ELAVL1 (ELAV-like protein), Gallus gallus [F1N9I5]

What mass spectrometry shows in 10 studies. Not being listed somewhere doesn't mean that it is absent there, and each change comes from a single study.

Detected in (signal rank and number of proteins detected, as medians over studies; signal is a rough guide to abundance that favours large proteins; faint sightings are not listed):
  chondrogenic micromass culture [rank 340 of 5900 (1 study)]
  brain [rank 710 of 6300 (1 study)]
  embryonic fibroblasts [rank 510 of 2300 (1 study)]
  DT40 cells [rank 800 of 5100 (2 studies, 760 to 840)]
  bursa of Fabricius (Gallus gallus with Reticuloendotheliosis virus) [rank 840 of 5600 (1 study)]
  midbrain [rank 890 of 5800 (1 study)]
  skeletal muscle [rank 390 of 1000 (1 study)]
  liver [rank 1200 of 3300 (2 studies, 810 to 1600)]

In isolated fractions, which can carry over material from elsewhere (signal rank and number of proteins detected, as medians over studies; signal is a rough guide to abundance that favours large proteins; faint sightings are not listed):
  DT40 cells, chromatin [rank 400 of 4200 (1 study)]

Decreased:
  chondrogenic micromass cultures from chicken embryonic limb bud chondroprogenitor cells | day 15 vs day 1 of chondrogenic culture | 1.7x (n=3)

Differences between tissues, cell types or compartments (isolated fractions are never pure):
  Gallus gallus embryo cells | migrasomes (collagen) vs cell body | 1.6x lower (n=3)
  Gallus gallus embryo cells | migrasomes (trypsin) vs cell body | 1.8x lower (n=2)